# PS 38:2

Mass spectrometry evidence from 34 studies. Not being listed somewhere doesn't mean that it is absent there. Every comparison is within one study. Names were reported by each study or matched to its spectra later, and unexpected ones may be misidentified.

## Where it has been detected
• liver (Mus musculus): 5 studies
• sciatic nerve (Mus musculus): 3 studies
• cerebral cortex (Mus musculus): 3 studies
• brain (Mus musculus): 2 studies
• basal ganglia (Mus musculus): 2 studies
• cerebellum (Mus musculus): 2 studies
• hippocampus (Mus musculus): 2 studies
• hypothalamus (Mus musculus): 2 studies
• medulla (Mus musculus): 2 studies
• midbrain (Mus musculus): 2 studies
• olfactory bulb (Mus musculus): 2 studies
• pons (Mus musculus): 2 studies
• thalamus (Mus musculus): 2 studies
• shoot (Arabidopsis thaliana): 1 study
• leaf (Arabidopsis thaliana): 1 study
• root (Arabidopsis thaliana): 1 study
• head (Drosophila melanogaster): 1 study
• fruit (Fragaria x ananassa): 1 study
• whole body (Haemonchus contortus): 1 study
• blood plasma (Homo sapiens): 1 study
• GSC 8-11 cells (Homo sapiens): 1 study
• BT-549 cells (Homo sapiens): 1 study
• hepatocytes (Homo sapiens): 1 study
• brain organoids (Homo sapiens): 1 study
• adipose stem cells (Homo sapiens): 1 study
• HEK293T cells (Homo sapiens): 1 study
• frontal cortex (Homo sapiens): 1 study
• leaf (Lactuca sativa): 1 study
• fruit (Malus domestica): 1 study
• retina (Mus musculus): 1 study
• blood plasma (Mus musculus): 1 study
• kidney (Mus musculus): 1 study
• dorsal root ganglion (Mus musculus): 1 study
• epididymal adipose tissue (Mus musculus): 1 study
• skeletal muscle (Mus musculus): 1 study
• RAW264.7 cells (Mus musculus): 1 study
• entorhinal cortex (Mus musculus): 1 study
• primary visual cortex (Mus musculus): 1 study
• cortical neurons (Mus musculus): 1 study
• CH12 cells (Mus musculus): 1 study
• lung (Mus musculus): 1 study
• lung (Mus musculus with Mycobacterium tuberculosis): 1 study
• spinal cord (Mus musculus): 1 study
• leaf (Ocimum basilicum): 1 study
• distal colon (Rattus norvegicus): 1 study
• colon (Rattus norvegicus): 1 study
• intestinal neoplasm (Rattus norvegicus): 1 study
• blood serum (Rattus norvegicus): 1 study
• fruit (Solanum lycopersicum): 1 study
• cultured cells (Trypanosoma brucei brucei): 1 study

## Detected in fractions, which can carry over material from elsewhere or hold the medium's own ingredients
• corpus luteum, lipid droplets (Bos taurus): 1 study
• frontal cortex, extracellular vesicles (Homo sapiens): 1 study
• RAW264.7 cells, dense microsomes (Mus musculus): 1 study
• RAW264.7 cells, mitochondria (Mus musculus): 1 study
• RAW264.7 cells, nucleus (Mus musculus): 1 study
• RAW264.7 cells, plasma membrane (Mus musculus): 1 study

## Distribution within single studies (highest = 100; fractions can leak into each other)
• Mus musculus: medulla 100, pons 93, cerebellum 68, thalamus 61, down to olfactory bulb 13

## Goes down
• Cre-positive (Myrf loss) vs Cre-negative, 12 weeks after tamoxifen, in brain of Plp1-iCKO-Myrf mice: 2.2-fold (n=5)
• Cre-positive (Myrf loss) vs Cre-negative, 18 weeks after tamoxifen, in brain of Plp1-iCKO-Myrf mice: 2.1-fold (n=6)
• Cre-positive (Myrf loss) vs Cre-negative, 24 weeks after tamoxifen, in brain of Plp1-iCKO-Myrf mice: 1.6-fold (n=4)
• MMV688776 (0.5 µM, 5 h) vs DMSO, in cultured bloodstream-form Trypanosoma brucei brucei strain 427 cells: 2.3-fold (n=3)
• MMV688796 (0.5 µM, 5 h) vs DMSO, in cultured bloodstream-form Trypanosoma brucei brucei strain 427 cells: 2.2-fold (n=3)
• MMV689028 (0.5 µM, 5 h) vs DMSO, in cultured bloodstream-form Trypanosoma brucei brucei strain 427 cells: 2-fold (n=4)
• Cre-positive (Myrf loss) vs Cre-negative, 12 weeks after tamoxifen, in spinal cord of Plp1-iCKO-Myrf mice: 3-fold (n=5)
• Cre-positive (Myrf loss) vs Cre-negative, 18 weeks after tamoxifen, in spinal cord of Plp1-iCKO-Myrf mice: 5.3-fold (n=8)
• Cre-positive (Myrf loss) vs Cre-negative, 24 weeks after tamoxifen, in spinal cord of Plp1-iCKO-Myrf mice: 4.6-fold (n=3)

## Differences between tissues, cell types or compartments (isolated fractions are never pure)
• cerebellum vs cerebral cortex, in brain regions of 92-week-old wild-type C57BL/6N mice: 2.7-fold higher (n=16)